**Pitpnm1 – Membrane-associated phosphatidylinositol transfer protein 1, Mus musculus [O35954]**

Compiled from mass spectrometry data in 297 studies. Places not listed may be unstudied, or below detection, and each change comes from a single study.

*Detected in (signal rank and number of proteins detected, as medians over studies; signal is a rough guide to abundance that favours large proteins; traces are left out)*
  neural retina — #630 of 6200 (2 studies, 610 to 660)
  thalamus — #780 of 8800 (1 study)
  adipose tissue — #710 of 6500 (1 study)
  retina — #570 of 3100 (15 studies, middle half 310 to 920)
  midbrain — #910 of 5100 (1 study)
  prefrontal cortex — #1000 of 5600 (4 studies, 680 to 1300)
  brainstem — #980 of 5000 (2 studies, 320 to 1600)
  naive CD4+ T cells — #900 of 4200 (2 studies, 310 to 1500)
  Purkinje cells — #820 of 2600 (1 study)
  medial prefrontal cortex — #780 of 2400 (1 study)
  cone photoreceptors — #600 of 1100 (1 study)
  dentate gyrus — #1100 of 3800 (2 studies, 880 to 1300)
  brain — #1300 of 4700 (44 studies, middle half 880 to 1600)
  corpus callosum — #1300 of 5100 (2 studies, 850 to 1800)
  nucleus accumbens — #1400 of 5400 (1 study)
  induced regulatory T cells — #1200 of 3800 (1 study)
  striatum — #1500 of 5700 (7 studies, 950 to 1900)
  cultured hippocampal neurons — #1400 of 4400 (1 study)
  cerebellum — #1300 of 3600 (11 studies, middle half 990 to 1400)
  hypothalamus — #1600 of 6000 (7 studies, 1400 to 2500)
  blood myeloid cells — #1700 of 6000 (1 study)
  mixed forebrain culture — #1200 of 3300 (1 study)
  cerebral cortex — #1500 of 4800 (14 studies, middle half 1300 to 1700)
  hippocampus — #1500 of 4300 (40 studies, middle half 1300 to 1900)
  ventral tegmental area — #1300 of 3200 (1 study)
  hippocampal neurons — #2000 of 7300 (2 studies, 1800 to 2200)
  MIN6 cells — #2100 of 8300 (1 study)
  γδT17 cells — #1800 of 6100 (1 study)
  lung neutrophils — #1500 of 4200 (1 study)
  olfactory bulb — #1500 of 3600 (3 studies, 780 to 2000)
  hippocampal slice culture — #1000 of 1700 (1 study)
  frontal cortex — #1800 of 5400 (2 studies)
  activated CD4+ T cells — #1800 of 4600 (2 studies, 1500 to 2100)
  naive CD8+ T cells — #1800 of 4700 (2 studies, 1700 to 2000)
  cortex — #2000 of 5400 (2 studies, 1200 to 2800)
  forebrain excitatory neurons — #1900 of 4700 (1 study)
  cortical neurons — #2100 of 5500 (6 studies, 1700 to 3000)
  natural killer cells — #1900 of 4600 (1 study)
  lung fibroblasts — #2400 of 7100 (1 study)
  primary neurons — #2800 of 9200 (1 study)
  alveolar macrophages — #1900 of 4000 (1 study)
  podocytes — #2600 of 7400 (1 study)
  hippocampal CA pyramidal cell layer — #1900 of 3800 (1 study)
  glomeruli — #3000 of 9700 (1 study)
  right ventricle — #2200 of 4900 (1 study)
  T-cell blasts — #2100 of 4100 (1 study)
  primary myoblasts — #2500 of 6000 (1 study)
  muscle stem cells — #2700 of 6900 (1 study)
  bone marrow neutrophils — #2100 of 4100 (2 studies, 1900 to 2400)
  forebrain — #2900 of 7600 (1 study)
  ML-1 cells — #2800 of 7000 (1 study)
  CD4+ T cells — #2900 of 7100 (5 studies, 1900 to 5300)
  spinal cord — #2000 of 3300 (4 studies, 1100 to 2300)
  cortical neurons (Mus musculus with West Nile virus) — #2400 of 4800 (1 study)
  KPK cells — #2100 of 3700 (1 study)
  spleen T cells — #2000 of 3300 (1 study)
  cortico-hippocampal neurons — #2200 of 3800 (1 study)
  gonadal white adipocytes — #3200 of 7600 (1 study)
  mIMCD3 cells — #2700 of 5400 (1 study)
  dentate gyrus granule cell layer — #2300 of 3700 (1 study)
  KP-1 cells — #2300 of 3600 (1 study)
  cortical astrocytes — #3100 of 6500 (1 study)
  epididymal white adipose tissue — #3100 of 6700 (2 studies, 2600 to 3700)
  thoracic aorta — #3400 of 7900 (1 study)
  pancreatic islets — #3300 of 7200 (4 studies, 2400 to 3600)
  spinal cord macrophages — #3600 of 8400 (1 study)
  Hepa 1-6 cells — #3500 of 7800 (1 study)
  Th2 cells — #3400 of 7200 (2 studies, 3300 to 3600)
  astrocytes — #3300 of 6800 (2 studies, 2800 to 3800)
  brain endothelial cells — #3200 of 6400 (2 studies, 2700 to 3700)
  kidney glomerulus — #3900 of 8800 (1 study)
  lymph node T cells — #3500 of 7000 (1 study)
  bone marrow-derived macrophages — #3400 of 6400 (4 studies, 2700 to 4100)
  gonadal adipose tissue — #3400 of 6400 (1 study)
  fibroblasts — #3800 of 7900 (1 study)
  NIH-3T3 cells — #3600 of 6800 (2 studies, 3100 to 4200)
  C2C12 cells — #3500 of 6100 (2 studies, 3400 to 3600)
  dorsal root ganglion — #4000 of 7900 (3 studies, 3200 to 4500)
  NSC-34 cells — #3600 of 6300 (1 study)
  CD8+ T cells — #3700 of 6800 (7 studies, 2400 to 5100)
  cultured microglia — #3800 of 7000 (1 study)
  spleen — #3700 of 6300 (8 studies, middle half 3100 to 4000)
  activated B cells — #4200 of 7800 (2 studies, 3700 to 4600)
  brown adipose tissue — #3700 of 6000 (3 studies, 2100 to 5200)
  splenic red pulp macrophages — #3800 of 6400 (1 study)
  subcutaneous white adipose tissue — #4100 of 7100 (2 studies, 3900 to 4200)
  cytotoxic T cells — #4000 of 6800 (3 studies, 3900 to 4500)
  lung — #4100 of 7000 (7 studies, 2400 to 4400)
  intestinal epithelial cells — #4200 of 7300 (1 study)
  embryonic fibroblasts — #4100 of 6900 (9 studies, middle half 2500 to 4700)
  sciatic nerve — #4200 of 7000 (3 studies, 3900 to 4900)
  ileum — #3900 of 6100 (1 study)
  heart left ventricle — #3600 of 5100 (1 study)
  subcutaneous adipose tissue — #4700 of 8700 (1 study)
  T cells — #4000 of 6100 (3 studies, 1400 to 4200)
  N9 microglia — #4100 of 6300 (1 study)
  pancreatic cancer cells — #4300 of 7100 (1 study)
  Th17 cells — #4000 of 6000 (1 study)
  microglia — #4500 of 7400 (3 studies, 4100 to 5500)
  pelvis — #4200 of 6100 (1 study)
  visceral adipose tissue — #5000 of 8700 (1 study)
  glomerulus — #4600 of 7400 (2 studies, 4000 to 5300)
  thymus — #4800 of 8000 (1 study)
  B cells — #4500 of 6800 (2 studies, 3700 to 5200)
  MutuDC cells — #4400 of 6400 (1 study)
  BV-2 cells — #5000 of 8100 (1 study)
  bone marrow — #4900 of 7600 (2 studies, 3800 to 5900)
  peritoneal macrophages — #4700 of 6800 (1 study)
  stomach — #4900 of 7100 (1 study)
  pancreas — #5300 of 7900 (1 study)
  testis — #5800 of 8600 (1 study)

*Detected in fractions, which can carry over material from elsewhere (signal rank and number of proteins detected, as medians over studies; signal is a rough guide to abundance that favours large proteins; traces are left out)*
  retina outer nuclear layer, outer nuclear layer — #400 of 3200 (1 study)
  T-cell blasts, exosomes — #470 of 3100 (1 study)
  retina photoreceptor segments, photoreceptor segments — #470 of 3000 (1 study)
  retina, membranes — #750 of 4200 (1 study)
  cerebral cortex, synaptoneurosomes — #1200 of 8600 (1 study)
  brain, synaptoneurosomes — #980 of 4300 (1 study)
  T-cell blasts, T-cell immunological synaptosomes — #890 of 3300 (1 study)
  brain, membranes — #1100 of 4300 (2 studies)
  hippocampus, synaptosomes — #1300 of 5000 (3 studies, 1200 to 2200)
  cerebral cortex, synaptosomes — #1500 of 6400 (2 studies, 1200 to 1900)
  hippocampus, cytosol — #1700 of 7800 (1 study)
  cerebral cortex, cytosol — #1800 of 8200 (1 study)
  striatum, synaptosomes — #1900 of 7800 (1 study)

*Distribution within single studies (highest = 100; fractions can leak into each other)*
  brain 100, liver 22, kidney 19
  cultured microglia 100, BV-2 cells 49, microglia 34
  brain 100, kidney 22, liver 21
  brain 100, gonadal adipose tissue 21, spleen 18, bone marrow 17, down to large intestine 7
  dorsal spinal cord 100, sciatic nerve 34, dorsal root ganglion 30

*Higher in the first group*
  TLR9 ligand added vs none, in wild-type B cells stimulated with anti-IgM and anti-CD40 — splenic CD23+ B cells from mice, purified and stimulated in vitro — 2.4-fold (n=4)
  TLR9 ligand added vs none, in Rock1 knockout B cells stimulated with anti-IgM and anti-CD40 — splenic CD23+ B cells from mice, purified and stimulated in vitro — 2.3-fold (n=4)
  Ybx1 shRNA knockdown vs non-targeting shRNA — mouse Ba/F3 pro-B cells expressing JAK2 V617F — 1.6-fold (n=4)
  Lonp1 siRNA knockdown (48 h) vs non-targeting siRNA — immortalized mouse embryonic fibroblasts — quantified only in LONP1 KD (n=3)
  Rbm20 P635L knock-in vs wild type — NP-40 soluble fraction of left ventricles of 14-17 week old mice — 1.5-fold (n=6)
  Rbm20 R636Q knock-in vs wild type — NP-40 soluble fraction of left ventricles of 14-17 week old mice — 1.6-fold (n=6)
  LPS (12 h) vs untreated — immortalised bone marrow-derived macrophages (iBMDM) from mice, control sgRNA — quantified only in WT LPS 12 h (n=4)
  Foxn1 overexpression vs GFP control, both in normoxia — cultured mouse keratinocytes co-cultured with dermal fibroblasts — 1.8-fold
  CCl4 vs olive oil control — liver of male C57BL/6 mice — 1.4-fold (n=3)
  high-fat diet vs normal chow diet — liver of mice — 1.6-fold (n=8)
  IgE and IL-33 vs untreated — cultured primary mouse mast cells — 1.7-fold (n=4)
  tirapazamine-resistant subline (kept in 5 µM tirapazamine) vs parental line — mouse MH22a hepatoma cells — 1.3-fold (n=3)
  CpG vs mock — MutuDC dendritic cell line from mouse — 1.7-fold (n=3)
  P0 vs E17 — neocortex lysate of CD-1 mice — 3.1-fold (n=3)
  4 weeks vs 1 week of age — spleen of C57BL/6J mice — 2.7-fold (n=10)

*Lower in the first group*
  LPS + IL-4 stimulation vs naive — primary B cells from mouse lymph nodes, activated in culture — 8-fold (n=3)
  activated vs naive — primary B cells from mouse lymph nodes — 4.6-fold (n=3)
  LPS and IL-4 (24 h) vs naive — CD19+ B cells sorted from lymph nodes of adult C57BL/6 mice — 2.2-fold (n=3)
  anti-CD40 (40 h) vs naive — B cells purified from lymph nodes of adult C57BL/6 mice — 1.9-fold (n=3)
  anti-CD40 + IL-4 (40 h) vs naive — B cells purified from lymph nodes of adult C57BL/6 mice — 5-fold (n=3)
  anti-IgM (40 h) vs naive — B cells purified from lymph nodes of adult C57BL/6 mice — 9.6-fold (n=3)
  anti-IgM + anti-CD40 (40 h) vs naive — B cells purified from lymph nodes of adult C57BL/6 mice — 9.2-fold (n=3); this study has 2 more such comparisons
  Candida albicans infection (5 days) vs PBS injection — flow-sorted bone marrow neutrophils of adult mice — 1.8-fold (n=3)
  high-fat diet vs normal chow diet — interscapular brown adipose tissue of mice — 1.4-fold (n=4)
  CD3/CD28 stimulation for 48 h vs not stimulated, Foxk1 knockout — CD8+ T cells from wild-type mice — 3.1-fold (n=4)
  heterozygous Chchd10 mutant knock-in vs wild type — heart tissue of mice — 1.3-fold (n=4)
  Pam3CSK4 priming then transfected lipid IVa vs untreated — immortalized bone-marrow-derived macrophages from mice — quantified only in Untreated (n=3)
  high-fat diet-induced obesity vs chow-fed control — inguinal white adipose tissue of adult male C57BL/6J mice — 2.1-fold (n=5)
  Slc33a1 knockout with empty vector vs Slc33a1 cDNA add-back — Slc33a1 knockout KPK mouse lung cancer cells — 1.4-fold (n=3)
  IL-4 vs untreated — cultured primary mouse mast cells — 1.7-fold (n=4)
  IgE and IL-4 vs untreated — cultured primary mouse mast cells — 1.6-fold (n=4)
  low arginine vs normal arginine medium, both with DMSO — mouse MBEC4 brain microvascular endothelial cells — 1.6-fold (n=3)
  low arginine vs normal arginine medium, both with GCN2iB — mouse MBEC4 brain microvascular endothelial cells — 1.8-fold (n=3)
  rd10 retinal degeneration vs wild type — retinas of young adult C57BL/6J mice raised in the dark until P28 then in cyclic light — 1.8-fold (n=6)

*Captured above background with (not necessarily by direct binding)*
  alpha-adducin pull-down vs control IgG — co-immunoprecipitates from cultured mouse hippocampal neurons (DIV 20) — quantified only in adducin bait (n=2)
  APEX2 labeling vs APEX2-negative control — streptavidin pull-downs from ventral midbrain of adult mice with APEX2 expressed in dopaminergic neurons — quantified only in VM APEX2 (n=4)

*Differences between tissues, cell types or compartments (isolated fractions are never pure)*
  brain capillary fraction vs whole brain lysate — Mus musculus — 3.9-fold lower (n=4)
  isolated brain endothelial cells vs full brain tissue — Mus musculus — 6.6-fold lower (n=4)
  cerebellum vs hippocampus, males — Mus musculus synaptic membranes — 3.1-fold higher (n=4)
  dorsal spinal cord vs dorsal root ganglia — Mus musculus — 3.4-fold higher (n=6)
  kidney vs brain — Mus musculus — 5.3-fold lower (n=2)
  kidney vs brain — Mus musculus — 4.6-fold lower (n=2)
  liver vs brain — Mus musculus — 4.5-fold lower (n=2)
  liver vs brain — Mus musculus — 4.7-fold lower (n=2)
  lung vs liver, ZT7 — Mus musculus nuclear extract — 4.5-fold higher (n=3)
  lung vs liver, ZT10 — Mus musculus nuclear extract — 15-fold higher (n=3)
  TIS vs parental cell lysate — Mus musculus T-cell blasts — 6-fold higher (n=3)
  exosomes vs parental cell lysate — Mus musculus T-cell blasts — 20-fold higher (n=3)
  TIS vs parental cell lysate — Mus musculus T-cell blasts — 31-fold higher (n=3)
  exosomes vs parental cell lysate — Mus musculus T-cell blasts — 1.7-fold higher (n=3)

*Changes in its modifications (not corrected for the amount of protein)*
  S1234+S1236 phosphorylation (O35954): TrkC D240A;D242A knock-in vs wild type — cortex of 4-6 week-old mice — 1.6-fold higher (n=4)
  S1236 phosphorylation (O35954): P301S (PS19) tauopathy model vs wild type — brain (anterior left hemisphere) of mice — 2.2-fold higher (n=4)
  S1236 phosphorylation (O35954): pilocarpine-induced status epilepticus vs mock treatment, both 4 h after, diazepam given to both — hippocampus of adult male C57BL/6N mice — 1.3-fold lower (n=4)
  S300 phosphorylation (O35954): dexamethasone vs untreated, both insulin-stimulated — mouse 3T3-L1 adipocytes differentiated in culture — 1.6-fold lower (n=4)
  S300 phosphorylation (O35954): dexamethasone vs untreated, both unstimulated — mouse 3T3-L1 adipocytes differentiated in culture — 1.9-fold lower (n=4)
  S300 phosphorylation (O35954): TNF vs untreated, both unstimulated — mouse 3T3-L1 adipocytes differentiated in culture — 2.1-fold lower (n=4)
  S300 phosphorylation (O35954): 32 °C vs 37 °C, both in 350 mOsm/l medium — quiescent primary lung fibroblasts from mice, grown to confluence in culture — 1.3-fold higher (n=2)
  S316 phosphorylation (O35954): TrkC D240A;D242A knock-in vs wild type — cortex of 4-6 week-old mice — 1.4-fold lower (n=4)
  S373 phosphorylation (O35954): 32 °C vs 37 °C, both in 350 mOsm/l medium — quiescent primary lung fibroblasts from mice, grown to confluence in culture — 1.4-fold higher (n=2)
  S593 phosphorylation (O35954): dexamethasone vs untreated, both unstimulated — mouse 3T3-L1 adipocytes differentiated in culture — 1.9-fold lower (n=4)
  S593 phosphorylation (O35954): P301S (PS19) tauopathy model vs wild type — brain (anterior left hemisphere) of mice — 1.6-fold higher (n=4)
  S593 phosphorylation (O35954): 32 °C vs 37 °C, both in 350 mOsm/l medium — quiescent primary lung fibroblasts from mice, grown to confluence in culture — 1.6-fold higher (n=2)
  S600 phosphorylation (O35954): BCNU and auranofin (2 h) vs untreated, both without insulin — 3T3-L1 adipocytes differentiated in culture from fibroblasts — 3.3-fold higher (n=4)
  S600 phosphorylation (O35954): BCNU and auranofin (2 h) vs untreated, both stimulated with insulin — 3T3-L1 adipocytes differentiated in culture from fibroblasts — 2.3-fold higher (n=4)
  S600 phosphorylation (O35954): LY2090314 (100 nM, 20 min) vs DMSO — mouse 3T3-L1 adipocytes differentiated in culture — 1.8-fold higher (n=4)
  S600 phosphorylation (O35954): chronic insulin vs untreated, both insulin-stimulated — mouse 3T3-L1 adipocytes differentiated in culture — 3.7-fold lower (n=4)
  S600 phosphorylation (O35954): quizartinib (24 h) vs untreated — mouse Ba/F3 cells expressing FLT3-ITD with the insertion in the juxtamembrane domain — 2.4-fold lower (n=4)
  S600 phosphorylation (O35954): P301S (PS19) tauopathy model vs wild type — brain (anterior left hemisphere) of mice — 1.6-fold higher (n=4)
  S621 phosphorylation (O35954): chronic insulin vs untreated, both insulin-stimulated — mouse 3T3-L1 adipocytes differentiated in culture — 1.9-fold lower (n=4)
  S621 phosphorylation (O35954): dexamethasone vs untreated, both insulin-stimulated — mouse 3T3-L1 adipocytes differentiated in culture — 1.7-fold lower (n=4)
  S621 phosphorylation (O35954): dexamethasone vs untreated, both unstimulated — mouse 3T3-L1 adipocytes differentiated in culture — 2-fold lower (n=4)
  S621 phosphorylation (O35954): JAK2 V617F vs wild-type JAK2, both untreated — mouse Ba/F3 pro-B cells expressing JAK2 — 1.5-fold lower (n=4)
  S621 phosphorylation (O35954): TrkC D240A;D242A knock-in vs wild type — cortex of 4-6 week-old mice — 1.4-fold higher (n=4)
  S621 phosphorylation (O35954): high KCl (56 mM, 5 min) vs low KCl (5.6 mM, 5 min) — cultured hippocampal neurons from mouse embryos (DIV21) — 1.6-fold lower (n=4)
  S664 phosphorylation (O35954): norepinephrine (30 min) vs untreated — isolated pancreatic islets of mice — 2.1-fold lower (n=3)
  S667 phosphorylation (O35954): EPO vs untreated, wild-type JAK2 — mouse Ba/F3 pro-B cells expressing JAK2 — 2.2-fold higher (n=4)
  T270 phosphorylation (O35954): pilocarpine-induced status epilepticus vs mock treatment, both 24 h after, diazepam given to both — hippocampus of adult male C57BL/6N mice — 1.4-fold lower (n=4)
  T287 phosphorylation (O35954): dexamethasone vs untreated, both insulin-stimulated — mouse 3T3-L1 adipocytes differentiated in culture — 1.6-fold lower (n=4)
  T665 phosphorylation (O35954): TNF vs untreated, both insulin-stimulated — mouse 3T3-L1 adipocytes differentiated in culture — 1.9-fold lower (n=4)